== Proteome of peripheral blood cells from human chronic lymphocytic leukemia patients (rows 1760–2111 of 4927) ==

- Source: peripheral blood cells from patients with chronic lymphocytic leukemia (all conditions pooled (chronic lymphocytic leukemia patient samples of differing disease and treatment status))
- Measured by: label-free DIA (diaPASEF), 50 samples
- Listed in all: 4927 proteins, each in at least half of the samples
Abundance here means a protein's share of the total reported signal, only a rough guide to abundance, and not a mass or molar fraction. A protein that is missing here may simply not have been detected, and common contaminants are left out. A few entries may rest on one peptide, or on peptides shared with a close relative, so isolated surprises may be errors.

1760. MAZ [P56270]: 85 ppm
1761. BCL2L13 [Q9BXK5]: 84 ppm
1762. KIF5B [P33176]: 84 ppm
1763. ACSL1 [P33121]: 84 ppm
1764. FCRLA [Q7L513]: 84 ppm
1765. HACD2 [Q6Y1H2]: 84 ppm, found in 49 of 50
1766. CACHD1 [Q5VU97]: 84 ppm, found in 48 of 50
1767. UQCR10 [Q9UDW1]: 84 ppm
1768. CAPRIN1 [Q14444]: 84 ppm
1769. FMNL1 [O95466]: 84 ppm
1770. TMED4 [Q7Z7H5]: 84 ppm
1771. AP1G2 [O75843]: 84 ppm
1772. GCA [P28676]: 84 ppm
1773. PIK3AP1 [Q6ZUJ8]: 84 ppm
1774. PAF1 [Q8N7H5]: 84 ppm
1775. SPAG7 [O75391]: 84 ppm
1776. LACTB [P83111]: 84 ppm
1777. NUP133 [Q8WUM0]: 84 ppm
1778. PREB [Q9HCU5]: 84 ppm
1779. PSMD8 [P48556]: 83 ppm
1780. LAMTOR4 [Q0VGL1]: 83 ppm
1781. DTD1 [Q8TEA8]: 83 ppm
1782. WDR33 [Q9C0J8]: 83 ppm
1783. TPT1 [P13693]: 83 ppm
1784. RBM15 [Q96T37]: 83 ppm
1785. SEC11A [P67812]: 83 ppm
1786. HKDC1 [Q2TB90]: 83 ppm, found in 28 of 50
1787. NUDCD2 [Q8WVJ2]: 83 ppm
1788. PPIL3 [Q9H2H8]: 83 ppm
1789. NFATC1 [O95644]: 83 ppm
1790. POLR2L [P62875]: 83 ppm
1791. DPM1 [O60762]: 83 ppm
1792. DMAC2L [Q99766]: 83 ppm
1793. CENPC [Q03188]: 83 ppm
1794. BAG6 [P46379]: 82 ppm
1795. SRSF4 [Q08170]: 82 ppm
1796. BDH1 [Q02338]: 82 ppm
1797. BLVRA [P53004]: 82 ppm
1798. DMAP1 [Q9NPF5]: 82 ppm
1799. EXOSC10 [Q01780]: 82 ppm
1800. MRPS6 [P82932]: 82 ppm
1801. MIX23 [Q4VC31]: 82 ppm
1802. EEF1E1 [O43324]: 82 ppm
1803. NDUFA11 [Q86Y39]: 82 ppm
1804. OGFR [Q9NZT2]: 82 ppm
1805. NOP9 [Q86U38]: 82 ppm
1806. HUWE1 [Q7Z6Z7]: 82 ppm
1807. TM9SF3 [Q9HD45]: 82 ppm
1808. TIMM9 [Q9Y5J7]: 82 ppm
1809. UBE2E3/UBE2E2 [Q969T4]: 81 ppm, found in 49 of 50
1810. TTC1 [Q99614]: 81 ppm
1811. NGLY1 [Q96IV0]: 81 ppm, found in 49 of 50
1812. ACOT1 [Q86TX2]: 81 ppm
1813. TMEM33 [P57088]: 81 ppm
1814. ZFR [Q96KR1]: 81 ppm
1815. LIMA1 [Q9UHB6]: 81 ppm, found in 48 of 50
1816. EXOSC4 [Q9NPD3]: 81 ppm
1817. ACYP1 [P07311]: 81 ppm
1818. DNM1L [O00429]: 81 ppm
1819. ASH2L [Q9UBL3]: 81 ppm
1820. ATRIP [Q8WXE1]: 81 ppm, found in 47 of 50
1821. GMFB [P60983]: 81 ppm
1822. RBM4B [Q9BQ04]: 81 ppm
1823. DFFA [O00273]: 81 ppm
1824. CNBP [P62633]: 81 ppm
1825. LRRK2 [Q5S007]: 81 ppm
1826. CHMP2A [O43633]: 81 ppm
1827. UMPS [P11172]: 81 ppm
1828. CZIB [Q9NWV4]: 81 ppm
1829. FLII [Q13045]: 81 ppm
1830. ADPRH [P54922]: 81 ppm
1831. PREP [P48147]: 80 ppm
1832. DDX27 [Q96GQ7]: 80 ppm
1833. GBE1 [Q04446]: 80 ppm
1834. KRAS [P01116]: 80 ppm
1835. NCOA5 [Q9HCD5]: 80 ppm
1836. PACS1 [Q6VY07]: 80 ppm
1837. ELOF1 [P60002]: 80 ppm
1838. EIF2B1 [Q14232]: 80 ppm
1839. EIF4E [P06730]: 80 ppm
1840. ARL6IP1 [Q15041]: 80 ppm
1841. DDX41 [Q9UJV9]: 80 ppm
1842. LTF [P02788]: 80 ppm
1843. GSN [P06396]: 80 ppm
1844. SDF2L1 [Q9HCN8]: 80 ppm, found in 48 of 50
1845. RNMT [O43148]: 80 ppm
1846. PRRC1 [Q96M27]: 80 ppm
1847. PDLIM2 [Q96JY6]: 80 ppm
1848. APOBEC3G [Q9HC16]: 80 ppm, found in 49 of 50
1849. CUL4B [Q13620]: 79 ppm
1850. GPS1 [Q13098]: 79 ppm
1851. UBE2E1 [P51965]: 79 ppm
1852. HERC4 [Q5GLZ8]: 79 ppm
1853. MCM6 [Q14566]: 79 ppm
1854. TIMM50 [Q3ZCQ8]: 79 ppm
1855. SRP54 [P61011]: 79 ppm
1856. KGD4 [P82909]: 79 ppm
1857. EXOSC9 [Q06265]: 79 ppm
1858. PEA15 [Q15121]: 79 ppm, found in 47 of 50
1859. BCAT2 [O15382]: 79 ppm
1860. UCHL5 [Q9Y5K5]: 79 ppm
1861. THOC6 [Q86W42]: 79 ppm
1862. ARL3 [P36405]: 79 ppm, found in 49 of 50
1863. VTA1 [Q9NP79]: 79 ppm
1864. PRF1 [P14222]: 78 ppm
1865. ILKAP [Q9H0C8]: 78 ppm
1866. DDX24 [Q9GZR7]: 78 ppm
1867. TRNT1 [Q96Q11]: 78 ppm
1868. SEC23IP [Q9Y6Y8]: 78 ppm
1869. NAT10 [Q9H0A0]: 78 ppm
1870. DSTN [P60981]: 78 ppm
1871. GLRX5 [Q86SX6]: 78 ppm
1872. CAB39L [Q9H9S4]: 78 ppm, found in 34 of 50
1873. LSM5 [Q9Y4Y9]: 78 ppm, found in 41 of 50
1874. PSMB6 [P28072]: 78 ppm, found in 49 of 50
1875. PLEKHF2 [Q9H8W4]: 78 ppm
1876. UQCRQ [O14949]: 78 ppm
1877. PRAF2 [O60831]: 78 ppm
1878. PRP4K [Q13523]: 78 ppm
1879. NUP35 [Q8NFH5]: 78 ppm
1880. CHMP7 [Q8WUX9]: 78 ppm
1881. PITPNB [P48739]: 78 ppm
1882. RETREG3 [Q86VR2]: 78 ppm
1883. NDUFAF3 [Q9BU61]: 78 ppm
1884. ELMOD2 [Q8IZ81]: 78 ppm
1885. PPM1A [P35813]: 78 ppm
1886. NDUFS4 [O43181]: 78 ppm
1887. EXOSC1 [Q9Y3B2]: 78 ppm
1888. ZC3H14 [Q6PJT7]: 78 ppm
1889. RAB3GAP2 [Q9H2M9]: 77 ppm
1890. TOMM40 [O96008]: 77 ppm
1891. FDPS [P14324]: 77 ppm
1892. ALDH1B1 [P30837]: 77 ppm, found in 49 of 50
1893. PON2 [Q15165]: 77 ppm, found in 39 of 50
1894. HEATR1 [Q9H583]: 77 ppm
1895. RER1 [O15258]: 77 ppm
1896. TFG [Q92734]: 77 ppm
1897. ERLIN2 [O94905]: 76 ppm
1898. GGA2 [Q9UJY4]: 76 ppm
1899. SEC16A [O15027]: 76 ppm
1900. PGRMC2 [O15173]: 76 ppm
1901. SMAP [O00193]: 76 ppm
1902. MYBBP1A [Q9BQG0]: 76 ppm
1903. EED [O75530]: 76 ppm, found in 48 of 50
1904. LBR [Q14739]: 76 ppm
1905. PNKP [Q96T60]: 76 ppm
1906. PRDX4 [Q13162]: 76 ppm
1907. GMPR2 [Q9P2T1]: 76 ppm
1908. KYNU [Q16719]: 76 ppm
1909. ATP2B1 [P20020]: 76 ppm
1910. CDC73 [Q6P1J9]: 76 ppm
1911. SUGT1 [Q9Y2Z0]: 76 ppm
1912. STAT3 [P40763]: 76 ppm
1913. AP3S1 [Q92572]: 76 ppm
1914. PRPF3 [O43395]: 76 ppm
1915. PKN1 [Q16512]: 75 ppm
1916. CMC2 [Q9NRP2]: 75 ppm, found in 49 of 50
1917. NDUFB6 [O95139]: 75 ppm, found in 49 of 50
1918. STK10 [O94804]: 75 ppm
1919. KLHL14 [Q9P2G3]: 75 ppm
1920. LSM12 [Q3MHD2]: 75 ppm
1921. SAP30BP [Q9UHR5]: 75 ppm
1922. NT5C2 [P49902]: 75 ppm
1923. FXR2 [P51116]: 75 ppm
1924. MEN1 [O00255]: 75 ppm
1925. SELENOO [Q9BVL4]: 75 ppm
1926. PITHD1 [Q9GZP4]: 75 ppm
1927. ITGAM [P11215]: 75 ppm
1928. NUP205 [Q92621]: 75 ppm
1929. ACAD8 [Q9UKU7]: 75 ppm
1930. MBD1 [Q9UIS9]: 75 ppm
1931. ADSL [P30566]: 75 ppm
1932. CFAP20 [Q9Y6A4]: 75 ppm
1933. PTPN2 [P17706]: 75 ppm
1934. ZMPSTE24 [O75844]: 75 ppm
1935. KDM1A [O60341]: 75 ppm
1936. HTATIP2 [Q9BUP3]: 75 ppm
1937. SYMPK [Q92797]: 75 ppm
1938. MTAP [Q13126]: 75 ppm
1939. SNRPD1 [P62314]: 74 ppm
1940. PHF1 [O43189]: 74 ppm
1941. PPP3CC [P48454]: 74 ppm
1942. RTF1 [Q92541]: 74 ppm
1943. AIMP1 [Q12904]: 74 ppm
1944. PGGT1B [P53609]: 74 ppm
1945. SP140 [Q13342]: 74 ppm
1946. SLC25A4 [P12235]: 74 ppm
1947. CSDE1 [O75534]: 74 ppm
1948. POU2F2 [P09086]: 74 ppm
1949. PTPN12 [Q05209]: 74 ppm
1950. DOK2 [O60496]: 74 ppm
1951. TLE1 [Q04724]: 74 ppm
1952. BCAS2 [O75934]: 74 ppm
1953. CARD11 [Q9BXL7]: 74 ppm
1954. SFXN3 [Q9BWM7]: 73 ppm
1955. GRPEL1 [Q9HAV7]: 73 ppm
1956. EMD [P50402]: 73 ppm
1957. SSU72 [Q9NP77]: 73 ppm
1958. NUBP1 [P53384]: 73 ppm
1959. TMUB1 [Q9BVT8]: 73 ppm
1960. SRP72 [O76094]: 73 ppm
1961. RBBP7 [Q16576]: 73 ppm
1962. IGBP1 [P78318]: 73 ppm
1963. EIF4G2 [P78344]: 73 ppm
1964. COPS5 [Q92905]: 73 ppm
1965. DDX47 [Q9H0S4]: 73 ppm
1966. DAXX [Q9UER7]: 73 ppm
1967. TRMT112 [Q9UI30]: 73 ppm
1968. GM2A [P17900]: 73 ppm
1969. RFT1 [Q96AA3]: 73 ppm
1970. SF3B6 [Q9Y3B4]: 73 ppm
1971. PELP1 [Q8IZL8]: 73 ppm
1972. MRPL13 [Q9BYD1]: 73 ppm
1973. MRPL50 [Q8N5N7]: 72 ppm
1974. MRPL22 [Q9NWU5]: 72 ppm, found in 49 of 50
1975. TXNRD2 [Q9NNW7]: 72 ppm
1976. SLFN5 [Q08AF3]: 72 ppm
1977. GCDH [Q92947]: 72 ppm
1978. NAXE [Q8NCW5]: 72 ppm
1979. SERPINB8 [P50452]: 72 ppm
1980. STAM [Q92783]: 72 ppm
1981. DYNC1I2 [Q13409]: 72 ppm
1982. NEK9 [Q8TD19]: 72 ppm
1983. USP9X [Q93008]: 72 ppm
1984. OGT [O15294]: 72 ppm
1985. DNASE2 [O00115]: 72 ppm
1986. OCIAD1 [Q9NX40]: 72 ppm
1987. WDFY1 [Q8IWB7]: 72 ppm
1988. LHPP [Q9H008]: 72 ppm
1989. NDUFB5 [O43674]: 72 ppm
1990. NAAA [Q02083]: 72 ppm
1991. TXNRD1 [Q16881]: 71 ppm
1992. TRIM21 [P19474]: 71 ppm
1993. ABR [Q12979]: 71 ppm
1994. NFATC2 [Q13469]: 71 ppm
1995. GIT2 [Q14161]: 71 ppm
1996. CFDP1 [Q9UEE9]: 71 ppm
1997. RDH11 [Q8TC12]: 71 ppm
1998. RRP9 [O43818]: 71 ppm
1999. PECAM1 [P16284]: 71 ppm
2000. CPSF2 [Q9P2I0]: 71 ppm
2001. ANKRD44 [Q8N8A2]: 71 ppm
2002. MRPS18A [Q9NVS2]: 71 ppm
2003. SLC25A19 [Q9HC21]: 71 ppm
2004. MSI2 [Q96DH6]: 71 ppm
2005. ARHGEF2 [Q92974]: 71 ppm
2006. EEFSEC [P57772]: 71 ppm
2007. DNAJA2 [O60884]: 71 ppm
2008. ARID1A [O14497]: 71 ppm
2009. PMM2 [O15305]: 71 ppm
2010. CD48 [P09326]: 71 ppm
2011. SERPINH1 [P50454]: 71 ppm
2012. MAPK13 [O15264]: 71 ppm
2013. NOSIP [Q9Y314]: 70 ppm
2014. CBR4 [Q8N4T8]: 70 ppm
2015. ARPP19 [P56211]: 70 ppm
2016. RAB29 [O14966]: 70 ppm
2017. OAS3 [Q9Y6K5]: 70 ppm
2018. DAP3 [P51398]: 70 ppm
2019. NUCB1 [Q02818]: 70 ppm
2020. GMIP [Q9P107]: 70 ppm
2021. SDHC [Q99643]: 70 ppm
2022. BCKDHA [P12694]: 70 ppm
2023. DNAJC7 [Q99615]: 70 ppm
2024. SKIC8 [Q9GZS3]: 70 ppm
2025. SS18 [Q15532]: 70 ppm
2026. CHERP [Q8IWX8]: 70 ppm
2027. RABL6 [Q3YEC7]: 70 ppm
2028. RBBP5 [Q15291]: 70 ppm
2029. CD19 [P15391]: 70 ppm
2030. FCHO1 [O14526]: 70 ppm
2031. ACAD9 [Q9H845]: 70 ppm
2032. CARS2 [Q9HA77]: 70 ppm
2033. PFDN5 [Q99471]: 70 ppm
2034. FGD2 [Q7Z6J4]: 70 ppm
2035. NDRG1 [Q92597]: 70 ppm
2036. GMDS [O60547]: 70 ppm
2037. POR [P16435]: 70 ppm
2038. MRPL17 [Q9NRX2]: 70 ppm
2039. DNAJB6 [O75190]: 70 ppm, found in 49 of 50
2040. CD40 [P25942]: 70 ppm
2041. VPS16 [Q9H269]: 70 ppm
2042. NCF2 [P19878]: 69 ppm
2043. GTPBP1 [O00178]: 69 ppm
2044. FTL [P02792]: 69 ppm
2045. CRTC1 [Q6UUV9]: 69 ppm
2046. SGPP1 [Q9BX95]: 69 ppm
2047. PLGRKT [Q9HBL7]: 69 ppm
2048. SMS [P52788]: 69 ppm
2049. ISCA2 [Q86U28]: 69 ppm
2050. WASHC5 [Q12768]: 69 ppm
2051. GPATCH11 [Q8N954]: 69 ppm
2052. ARFGAP2 [Q8N6H7]: 69 ppm
2053. SAR1B [Q9Y6B6]: 69 ppm, found in 46 of 50
2054. NBN [O60934]: 69 ppm
2055. IAH1 [Q2TAA2]: 69 ppm
2056. SUPT4H1 [P63272]: 69 ppm
2057. CTSH [P09668]: 69 ppm
2058. ATG3 [Q9NT62]: 69 ppm
2059. PHC3 [Q8NDX5]: 69 ppm
2060. OVCA2 [Q8WZ82]: 69 ppm, found in 49 of 50
2061. PRKD2 [Q9BZL6]: 69 ppm
2062. C16orf54 [Q6UWD8]: 69 ppm
2063. ZC3H4 [Q9UPT8]: 69 ppm
2064. POLR2G [P62487]: 69 ppm
2065. SIT1 [Q9Y3P8]: 69 ppm
2066. NIF3L1 [Q9GZT8]: 69 ppm
2067. HDDC2 [Q7Z4H3]: 69 ppm
2068. METTL3 [Q86U44]: 69 ppm
2069. MOB3A [Q96BX8]: 69 ppm
2070. POLR2C [P19387]: 69 ppm
2071. ATF7IP [Q6VMQ6]: 69 ppm
2072. IST1 [P53990]: 68 ppm
2073. GTF2B [Q00403]: 68 ppm
2074. IMP3 [Q9NV31]: 68 ppm
2075. AP1S2 [P56377]: 68 ppm
2076. CNOT2 [Q9NZN8]: 68 ppm
2077. SIPA1 [Q96FS4]: 68 ppm
2078. DCUN1D1 [Q96GG9]: 68 ppm
2079. CARD16 [Q5EG05]: 68 ppm
2080. PTGES2 [Q9H7Z7]: 68 ppm
2081. EXOSC5 [Q9NQT4]: 68 ppm
2082. PFDN4 [Q9NQP4]: 68 ppm
2083. SAP130 [Q9H0E3]: 68 ppm
2084. WTAP [Q15007]: 68 ppm
2085. USF2 [Q15853]: 68 ppm, found in 48 of 50
2086. LPCAT3 [Q6P1A2]: 68 ppm
2087. ABCB7 [O75027]: 68 ppm
2088. NAA50 [Q9GZZ1]: 68 ppm
2089. THOC1 [Q96FV9]: 68 ppm
2090. ACSS1 [Q9NUB1]: 68 ppm
2091. COPE [O14579]: 68 ppm
2092. MCM4 [P33991]: 68 ppm
2093. ITGB1 [P05556]: 68 ppm
2094. PPP3R1 [P63098]: 68 ppm
2095. WASHC4 [Q2M389]: 68 ppm
2096. KPNA1 [P52294]: 67 ppm, found in 48 of 50
2097. FXN [Q16595]: 67 ppm
2098. MTX2 [O75431]: 67 ppm
2099. USP11 [P51784]: 67 ppm
2100. RAP2A [P10114]: 67 ppm
2101. STXBP2 [Q15833]: 67 ppm
2102. DENND1C [Q8IV53]: 67 ppm
2103. SLC66A3 [Q8N755]: 67 ppm, found in 39 of 50
2104. ENTPD1 [P49961]: 67 ppm
2105. UBXN7 [O94888]: 67 ppm
2106. C1orf174 [Q8IYL3]: 67 ppm, found in 45 of 50
2107. WDR82 [Q6UXN9]: 67 ppm
2108. GTF2F1 [P35269]: 67 ppm
2109. RPL38 [P63173]: 67 ppm
2110. TBC1D5 [Q92609]: 67 ppm
2111. NFKB2 [Q00653]: 67 ppm